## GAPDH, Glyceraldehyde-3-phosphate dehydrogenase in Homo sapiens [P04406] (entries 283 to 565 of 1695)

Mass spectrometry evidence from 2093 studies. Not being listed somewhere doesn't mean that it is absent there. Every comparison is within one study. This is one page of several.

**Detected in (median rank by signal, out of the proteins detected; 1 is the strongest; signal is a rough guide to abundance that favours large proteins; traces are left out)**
- PL45 cells | rank 5 of 2500 (1 study)
- QH cells | rank 6 of 3500 (1 study)
- imBMEP-A cells | rank 6 of 3500 (1 study)
- A549 cells (Homo sapiens with Severe acute respiratory syndrome coronavirus 2) | rank 6 of 4100 (4 studies, 3 to 11)
- activated CD4+ T cells | rank 6 of 3400 (1 study)
- A-498 cells | rank 8 of 5300 (2 studies, 3 to 12)
- dermal lymphatic endothelial cells | rank 7 of 4600 (1 study)
- bone marrow mesenchymal stem cells | rank 6 of 2900 (2 studies, 2 to 9)
- iPSC-derived podocytes | rank 6 of 3400 (1 study)
- colorectal cancer organoids | rank 7 of 4600 (4 studies, 6 to 9)
- OSU-CLL cells | rank 3 of 840 (1 study)
- iPSC-derived neural stem cells (Homo sapiens with Zika virus) | rank 4 of 1500 (1 study)
- kidney tubular epithelial cells | rank 10 of 9200 (1 study)
- induced neurons | rank 8 of 5900 (5 studies, 3 to 29)
- HEL92.1.7 cells | rank 8 of 5800 (1 study)
- PC-3 cells | rank 8 of 5800 (10 studies, middle half 4 to 14)
- EGI-1 cells | rank 8 of 5800 (1 study)
- fibroblasts (Homo sapiens with Murine respirovirus) | rank 9 of 7300 (1 study)
- OE19 cells | rank 6 of 3200 (1 study)
- Caco-2 cells (Homo sapiens with Severe acute respiratory syndrome coronavirus 2) | rank 8 of 5100 (4 studies, 3 to 15)
- iPSC-derived myoblasts | rank 8 of 5700 (1 study)
- A549-ACE2 cells | rank 8 of 5700 (3 studies, 2 to 28)
- hTERT RPE-1 cells | rank 9 of 7100 (3 studies, 3 to 10)
- nasal epithelium ALI culture | rank 7 of 4300 (1 study)
- SW1990 cells | rank 9 of 7000 (1 study)
- induced pluripotent stem cells | rank 9 of 7000 (20 studies, middle half 4 to 36)
- low-grade serous ovarian carcinoma cell lines | rank 8 of 5500 (1 study)
- brown adipocytes | rank 6 of 3100 (1 study)
- bronchial epithelial cells (Homo sapiens with Severe acute respiratory syndrome-related coronavirus) | rank 8 of 5400 (1 study)
- bronchial epithelial cells (Homo sapiens with Severe acute respiratory syndrome coronavirus 2) | rank 8 of 5400 (1 study)
- A549 cells (Homo sapiens with Influenza B virus) | rank 8 of 5300 (1 study)
- foreskin fibroblasts | rank 6 of 3000 (3 studies, 3 to 56)
- iPSC-derived midbrain progenitor cells | rank 9 of 6700 (1 study)
- Huh7 cells | rank 9 of 6500 (14 studies, middle half 5 to 12)
- endometrium | rank 7 of 4000 (1 study)
- menstrual blood-derived mesenchymal stem cells | rank 4 of 1300 (1 study)
- HT-29 cells | rank 10 of 7100 (6 studies, 8 to 46)
- dorsolateral prefrontal cortex | rank 6 of 2800 (1 study)
- Patu-T cells | rank 6 of 2800 (1 study)
- A549 cells | rank 9 of 6200 (33 studies, middle half 6 to 21)
- bronchial epithelial cells | rank 7 of 3700 (3 studies, 2 to 9)
- ES-2 cells | rank 8 of 4800 (1 study)
- premotor cortex | rank 7 of 3700 (1 study)
- Calu-3 cells (Homo sapiens with Severe acute respiratory syndrome coronavirus 2) | rank 10 of 7400 (4 studies, 5 to 25)
- coronary artery smooth muscle cells | rank 7 of 3600 (2 studies, 5 to 9)
- PSN1 cells | rank 11 of 8900 (1 study)
- diffuse intrinsic pontine glioma cells | rank 6 of 2600 (1 study)
- NCH82 cells | rank 6 of 2600 (1 study)
- alveolar type 2 epithelial cells | rank 6 of 2600 (1 study)
- HaCaT cells (Homo sapiens with Human alphaherpesvirus 1) | rank 9 of 5800 (1 study)
- SH-SY5Y cells | rank 10 of 7100 (15 studies, middle half 8 to 19)
- HFFF-TERT fibroblasts (Homo sapiens with Human betaherpesvirus 5) | rank 10 of 7000 (2 studies, 7 to 13)
- Huh7 xenograft tumor (Homo sapiens with Mus musculus) | rank 8 of 4400 (1 study)
- medulloblastoma tumor | rank 11 of 8300 (1 study)
- pancreatic tumor | rank 11 of 8200 (2 studies, 1 to 21)
- OMM2.3 cells | rank 7 of 3300 (1 study)
- 3D intestinal model | rank 4 of 1100 (1 study)
- dermal microvascular endothelial cells | rank 10 of 6700 (2 studies, 4 to 16)
- endometrial organoids | rank 4 of 1100 (1 study)
- sensorimotor cortex | rank 7 of 3200 (1 study)
- HEK293T cells (Homo sapiens with Severe acute respiratory syndrome coronavirus 2) | rank 9 of 5200 (1 study)
- leukemic stem/progenitor cells | rank 11 of 7800 (1 study)
- UPMD2 cells | rank 7 of 3200 (1 study)
- limbal epithelial stem cells | rank 8 of 4100 (1 study)
- MNT-1 cells | rank 10 of 5800 (2 studies, 3 to 16)
- SupT1 cells | rank 6 of 2300 (1 study)
- pluripotent stem cell-derived neurons | rank 8 of 4100 (1 study)
- peripheral blood leukocytes | rank 8 of 4100 (1 study)
- HL-60 cells | rank 8 of 4600 (6 studies, 2 to 51)
- Merkel cell carcinoma xenograft tumor (Homo sapiens with Mus musculus) | rank 13 of 11000 (1 study)
- adipose-derived stem cells | rank 7 of 3100 (1 study)
- WPMY-1 cells | rank 7 of 3100 (1 study)
- THP-1 cells (Homo sapiens with Mycobacterium marinum) | rank 7 of 3100 (1 study)
- LM2 cells | rank 11 of 7400 (1 study)
- ovarian tumor | rank 11 of 7300 (3 studies, 5 to 12)
- H1299 cells | rank 11 of 7300 (3 studies, 1 to 12)
- H1688 cells | rank 6 of 2200 (1 study)
- 92-1 cells | rank 7 of 2900 (1 study)
- cortical organoids | rank 9 of 4800 (5 studies, 1 to 400)
- MM6 cells | rank 10 of 5900 (1 study)
- circulating osteoprogenitor cells | rank 7 of 2900 (1 study)
- bone marrow stromal stem cells | rank 8 of 3700 (1 study)
- umbilical vein endothelial cells | rank 8 of 4100 (6 studies, 5 to 91)
- KM12SM cells | rank 11 of 6700 (1 study)
- MO3.13 cells | rank 6 of 2000 (3 studies, 6 to 12)
- MRC-5 cells | rank 8 of 3500 (3 studies, 4 to 13)
- HEL cells | rank 10 of 5500 (1 study)
- AMO-1 cells | rank 8 of 3900 (2 studies, 3 to 14)
- fibroblasts (Homo sapiens with human cytomegalovirus) | rank 11 of 6600 (1 study)
- dental pulp | rank 4 of 870 (1 study)
- ovarian carcinoma | rank 9 of 4400 (1 study)
- skin fibroblasts | rank 8 of 3900 (10 studies, middle half 6 to 22)
- OCI-AML3 cells | rank 9 of 4300 (3 studies, 4 to 1700)
- nasal epithelium ALI culture (Homo sapiens with Severe acute respiratory syndrome coronavirus 2) | rank 9 of 4300 (1 study)
- BJ-5ta cells | rank 11 of 6400 (1 study)
- acute myeloid leukemia cells | rank 9 of 4300 (1 study)
- aortic smooth muscle cells | rank 10 of 5300 (1 study)
- cervical squamous cell carcinoma cells | rank 11 of 6300 (1 study)
- HFFF-TERT fibroblasts | rank 12 of 6900 (2 studies, 8 to 15)
- U2OS cells | rank 10 of 5200 (18 studies, middle half 5 to 15)
- HGEK-16 gingival keratinocytes (Homo sapiens with Aggregatibacter aphrophilus with Aggregatibacter actinomycetemcomitans) | rank 8 of 3300 (1 study)
- CFPAC-1 cells | rank 6 of 2200 (2 studies, 6 to 7)
- cardiac microtissue | rank 8 of 3300 (1 study)
- WI-38 cells | rank 7 of 2500 (1 study)
- MDA-MB-231 cells | rank 9 of 4100 (40 studies, middle half 6 to 13)
- A2780 cells | rank 12 of 7300 (3 studies, 11 to 20)
- HSMM-C3 cells | rank 9 of 4100 (1 study)
- middle temporal gyrus | rank 8 of 3200 (1 study)
- RKO cells | rank 10 of 5600 (8 studies, middle half 8 to 17)
- cancer-associated fibroblasts | rank 12 of 6700 (2 studies, 5 to 18)
- CD34+ bone marrow cells | rank 9 of 4100 (1 study)
- patient-derived glioblastoma cells | rank 9 of 4100 (1 study)
- differentiated neurons | rank 8 of 3200 (1 study)
- hCMEC/D3 cells | rank 10 of 5500 (2 studies, 6 to 15)
- ARPE-19 cells | rank 12 of 6600 (2 studies, 5 to 18)
- OVSAHO cells | rank 10 of 5000 (1 study)
- Huh7 cells (Homo sapiens with Poliovirus) | rank 6 of 1800 (1 study)
- cultured cancer cells | rank 13 of 8300 (1 study)
- Capan-2 cells | rank 7 of 2400 (3 studies, 6 to 11)
- articular chondrocytes | rank 9 of 4000 (2 studies, 8 to 10)
- HAP1 cells | rank 12 of 7100 (11 studies, middle half 6 to 24)
- iPSC-derived neural cells | rank 13 of 8300 (1 study)
- 451Lu cells | rank 9 of 4000 (1 study)
- HEK293 cells | rank 10 of 5300 (54 studies, middle half 7 to 20)
- HFFF-TERT fibroblasts (Homo sapiens with human cytomegalovirus) | rank 11 of 5800 (1 study)
- cerebral organoids | rank 11 of 5700 (8 studies, middle half 5 to 19)
- HFFF2 cells (Homo sapiens with Human betaherpesvirus 5) | rank 12 of 6800 (1 study)
- chronic lymphocytic leukemia cells | rank 9 of 3800 (3 studies, 4 to 41)
- iPSC-derived midbrain dopaminergic neurons | rank 12 of 6800 (2 studies, 7 to 17)
- HaCaT cells | rank 7 of 2300 (10 studies, middle half 4 to 14)
- MEG-01 cells | rank 12 of 7300 (2 studies, 6 to 19)
- SK-N-BE(2) cells (Homo sapiens with Human alphaherpesvirus 3) | rank 11 of 5600 (1 study)
- tumor pericytes | rank 11 of 5600 (1 study)
- Ewing sarcoma xenograft tumors (Homo sapiens with Mus musculus) | rank 11 of 5600 (1 study)
- LN-18 cells | rank 7 of 2300 (1 study)
- brain | rank 8 of 3200 (6 studies, 4 to 23)
- IMR-90 cells | rank 13 of 7500 (1 study)
- HepAD38 cells | rank 10 of 4400 (1 study)
- LGG275 astrocytoma cells | rank 11 of 5300 (1 study)
- AGS cells | rank 11 of 5300 (3 studies, 11 to 16)
- neural stem cells | rank 14 of 8400 (2 studies)
- pancreatic duct-like organoids | rank 11 of 5200 (2 studies, 3 to 19)
- C3A cells | rank 9 of 3400 (1 study)
- NB1 cells | rank 14 of 8300 (2 studies, 7 to 21)
- PANC-1 cells | rank 10 of 3800 (10 studies, middle half 6 to 13)
- embryonic stem cells | rank 13 of 7100 (6 studies, 2 to 36)
- prostate tumor xenograft | rank 6 of 1500 (1 study)
- Mono-Mac-6 cells | rank 12 of 6000 (1 study)
- GSC456 glioblastoma stem cells | rank 13 of 7000 (1 study)
- lymph node | rank 7 of 2000 (1 study)
- HPNE cells | rank 8 of 2600 (2 studies, 4 to 12)
- HGEK-16 gingival keratinocytes (Homo sapiens with Aggregatibacter actinomycetemcomitans) | rank 9 of 3300 (1 study)
- HGEK-16 gingival keratinocytes (Homo sapiens with Aggregatibacter aphrophilus) | rank 9 of 3300 (1 study)
- colorectal tumor | rank 10 of 4000 (5 studies, 5 to 16)
- monocytes | rank 8 of 2900 (4 studies, 3 to 20)
- HSC-6 cells | rank 9 of 3200 (1 study)
- spleen | rank 9 of 3200 (1 study)
- fibroblasts | rank 12 of 5700 (6 studies, 5 to 19)
- jejunal enteroids | rank 13 of 6700 (1 study)
- SK-N-SH cells (Homo sapiens with West Nile virus) | rank 9 of 3200 (1 study)
- lung tumor | rank 11 of 4700 (5 studies, 4 to 13)
- glioblastoma tumor | rank 9 of 3100 (1 study)
- BT-20 cells | rank 12 of 6000 (2 studies, 2 to 23)
- KBM-7 cells | rank 14 of 7500 (1 study)
- kidney organoids | rank 10 of 3800 (2 studies, 6 to 14)
- peripheral blood AML blasts | rank 12 of 5500 (1 study)
- HFFF-TERT fibroblasts (Homo sapiens with Vaccinia virus) | rank 14 of 6900 (2 studies, 8 to 19)
- adrenal medulla | rank 8 of 2400 (1 study)
- Huh7 cells (Homo sapiens with Severe acute respiratory syndrome coronavirus 2) | rank 12 of 5900 (2 studies, 7 to 18)
- meibomian gland carcinoma cells | rank 10 of 3800 (1 study)
- RCC4 cells | rank 13 of 6300 (1 study)
- T cells | rank 10 of 3700 (7 studies, 3 to 18)
- AML cells | rank 12 of 5800 (4 studies, 7 to 25)
- brainstem organoids | rank 9 of 3000 (1 study)
- muscle-tendon tissue | rank 9 of 3000 (1 study)
- Huh7 cells (Homo sapiens with Zika virus) | rank 7 of 1800 (1 study)
- tumor | rank 13 of 6200 (1 study)
- conventional CD4+ T cells | rank 9 of 3000 (1 study)
- GP2d cells | rank 13 of 6200 (1 study)
- liver microtissues | rank 6 of 1300 (1 study)
- NALM-6 cells | rank 15 of 8100 (1 study)
- glioblastoma cells | rank 10 of 3600 (7 studies, 1 to 12)
- HK-2 cells (Homo sapiens with Severe acute respiratory syndrome coronavirus 2) | rank 11 of 4300 (1 study)
- iPSC-derived cardiac cells | rank 14 of 6800 (1 study)
- liver sinusoidal endothelial cells | rank 14 of 6800 (1 study)
- induced regulatory T cells | rank 10 of 3500 (1 study)
- EBC-1 cells | rank 12 of 5000 (2 studies, 6 to 18)
- HepaRG cells | rank 8 of 2200 (3 studies, 3 to 8)
- OKF6/TERT1 cells | rank 11 of 4100 (1 study)
- UM-UC-3 cells | rank 11 of 4100 (2 studies, 6 to 16)
- neural progenitor cells | rank 13 of 5700 (5 studies, 3 to 14)
- CHLA-266 cells | rank 9 of 2700 (1 study)
- low-grade serous ovarian cancer cells | rank 10 of 3400 (1 study)
- lung adenocarcinoma cells | rank 13 of 5600 (3 studies, 10 to 25)
- HPAF-II cells | rank 9 of 2700 (3 studies, 6 to 18)
- astrocytes | rank 11 of 4000 (3 studies, 11 to 15)
- 1BR3-hTERT cells | rank 15 of 7400 (1 study)
- ERα-CALUX cells | rank 12 of 4700 (1 study)
- HD-MB03 cells | rank 12 of 4300 (2 studies, 9 to 14)
- A549 cells (Homo sapiens with Simian adenovirus Y25 with Severe acute respiratory syndrome coronavirus 2) | rank 14 of 6400 (1 study)
- tumor interstitial fluid | rank 6 of 1400 (2 studies, 5 to 8)
- N/TERT keratinocytes | rank 12 of 4700 (1 study)
- PC-3 and PC-3M cells | rank 9 of 2600 (1 study)
- SK-N-SH cells (Homo sapiens with Severe acute respiratory syndrome coronavirus 2) | rank 12 of 4600 (1 study)
- U251 cells | rank 13 of 5400 (3 studies, 13 to 14)
- skin tumor | rank 10 of 3500 (2 studies, 7 to 14)
- glioma stem cells | rank 15 of 7000 (3 studies, 2 to 1000)
- left atrium | rank 13 of 5300 (1 study)
- regulatory T cells | rank 10 of 3100 (1 study)
- THP-1 cells | rank 12 of 4400 (19 studies, middle half 8 to 31)
- HGEK-16 gingival keratinocytes | rank 10 of 3100 (1 study)
- AC16 cells (Homo sapiens with Severe acute respiratory syndrome coronavirus 2) | rank 12 of 4400 (1 study)
- midbrain organoids | rank 12 of 4400 (2 studies, 8 to 16)
- SCC13 cells | rank 12 of 4400 (1 study)
- trophectoderm stem cells | rank 10 of 3000 (1 study)
- BT-549 cells | rank 14 of 5900 (4 studies, 10 to 49)
- HepG2 cells | rank 14 of 5800 (21 studies, middle half 9 to 22)
- type 2 skeletal muscle fibers | rank 8 of 1900 (1 study)
- K029A cells | rank 15 of 6600 (1 study)
- pancreatic β-like cell spheroids | rank 9 of 2400 (1 study)
- HEK293T cells | rank 13 of 4900 (49 studies, middle half 7 to 20)
- bladder cancer cell lines | rank 13 of 4900 (1 study)
- hematopoietic stem cells | rank 11 of 3500 (1 study)
- hepatic stellate cells | rank 15 of 6400 (1 study)
- right atrial appendage | rank 12 of 3900 (1 study)
- colon cancer cells | rank 15 of 6100 (1 study)
- OE33 cells | rank 13 of 4600 (2 studies, 6 to 20)
- low-density neutrophils | rank 11 of 3200 (1 study)
- breast tumor | rank 11 of 3200 (9 studies, middle half 8 to 22)
- brain organoids (Homo sapiens with Oropouche virus) | rank 14 of 5200 (1 study)
- Kasumi-1 cells | rank 13 of 4500 (3 studies, 5 to 2600)
- SK-N-SH cells (Homo sapiens with Japanese encephalitis virus) | rank 11 of 3200 (1 study)
- MRC-5 cells (Homo sapiens with Simian adenovirus Y25 with Severe acute respiratory syndrome coronavirus 2) | rank 15 of 5900 (1 study)
- SK-OV-3 cells | rank 13 of 4400 (4 studies, 10 to 49)
- CD3+ T cells | rank 11 of 3100 (1 study)
- BEAS-2B cells | rank 10 of 2500 (3 studies, 5 to 12)
- SEM cells | rank 18 of 8100 (1 study)
- right atrium | rank 14 of 5200 (2 studies, 12 to 17)
- astrocytes (Homo sapiens with Severe acute respiratory syndrome coronavirus 2) | rank 15 of 5600 (1 study)
- hippocampus | rank 13 of 4100 (4 studies, 9 to 18)
- OCI-Ly1 cells | rank 18 of 7900 (1 study)
- intermediate monocytes | rank 13 of 4100 (1 study)
- iPSC-derived dopaminergic neurons | rank 19 of 8800 (1 study)
- high-grade glioma | rank 12 of 3500 (2 studies, 8 to 16)
- monocyte-derived macrophages | rank 12 of 3400 (11 studies, middle half 8 to 16)
- BeWo b30 cells | rank 13 of 4000 (1 study)
- AsPC-1 cells | rank 13 of 4000 (3 studies, 3 to 14)
- Hs68 cells | rank 7 of 1200 (1 study)
- type 1 skeletal muscle fibers | rank 9 of 1900 (1 study)
- A549-hACE2 cells (Homo sapiens with Severe acute respiratory syndrome coronavirus 2) | rank 17 of 6700 (1 study)
- urothelial cells (Homo sapiens with BK polyomavirus) | rank 18 of 7500 (1 study)
- iPSC-derived macrophages | rank 14 of 4500 (4 studies, 10 to 29)
- mobilized peripheral blood CD34+ cells | rank 19 of 8300 (1 study)
- SK-N-SH cells | rank 12 of 3300 (1 study)
- OV81.2 cells | rank 18 of 7200 (1 study)
- LNCaP cells | rank 15 of 5000 (8 studies, middle half 4 to 84)
- THP-1 cells (Homo sapiens with Semliki Forest virus) | rank 15 of 4900 (1 study)
- CuFi-5 cells | rank 13 of 3700 (1 study)
- kidney cortex | rank 12 of 3100 (3 studies, 3 to 16)
- D283 Med cells | rank 21 of 9600 (1 study)
- K562 cells | rank 16 of 5900 (22 studies, middle half 10 to 25)
- RPMI-8226 cells | rank 15 of 4900 (3 studies, 7 to 31)
- cortical neurons | rank 10 of 2200 (1 study)
- entorhinal cortex | rank 15 of 4800 (1 study)
- mesenchymal stem cells | rank 15 of 4800 (4 studies, 7 to 25)
- naive B cells | rank 12 of 3300 (2 studies, 9 to 16)
- urothelial cells | rank 19 of 7500 (1 study)
- A549-hACE2 cells | rank 18 of 6700 (1 study)
- HFFF2 cells | rank 18 of 6700 (1 study)
- olfactory neuroepithelial cells | rank 12 of 2900 (1 study)
- luminal progenitor cells | rank 17 of 5800 (1 study)
- dermal interstitial fluid | rank 8 of 1300 (1 study)
- colon organoids | rank 13 of 3300 (3 studies, 5 to 23)
- left ventricle | rank 16 of 5000 (5 studies, 8 to 45)
- A375R cells | rank 17 of 5600 (1 study)
- JJN-3 cells | rank 21 of 8400 (1 study)
- melanoma | rank 20 of 7300 (3 studies, 1 to 30)
- HMC3 cells | rank 21 of 8100 (2 studies, 16 to 26)
- umbilical cord blood | rank 11 of 2200 (1 study)
- bone marrow stromal cells | rank 12 of 2800 (2 studies, 9 to 16)
- iPSC-derived cortical neurons | rank 18 of 5500 (2 studies, 14 to 21)
- pancreatic ductal adenocarcinoma cells | rank 9 of 1400 (1 study)
- gingival epithelial cells | rank 8 of 1100 (1 study)